PF3D7_1412400 PIPK domain-containing protein in Plasmodium falciparum

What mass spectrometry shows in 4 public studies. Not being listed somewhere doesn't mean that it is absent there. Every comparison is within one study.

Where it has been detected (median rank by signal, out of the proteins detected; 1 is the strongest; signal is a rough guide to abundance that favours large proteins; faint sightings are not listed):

gametocytes | no. 1900 of 4300 (1 study)
asexual blood stage (Plasmodium falciparum with Homo sapiens) | no. 2500 of 5900 (1 study)
cultured cells | no. 2100 of 4200 (1 study)

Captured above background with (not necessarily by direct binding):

streptavidin pull-downs from Plasmodium falciparum PfPhIL1-BirA-GFP blood-stage parasites vs streptavidin pull-downs from Plasmodium falciparum 3D7 blood-stage parasites; PhIL1-BirA-GFP with biotin vs wild-type 3D7 with biotin: 2.6-fold (n=2)
streptavidin pull-downs from schizont-stage Plasmodium falciparum NF54 parasites cultured in human erythrocytes; PfSAMS-GFP-BirA pull-down vs wild-type NF54 control pull-down: quantified only in PfSAMS BioID (n=3)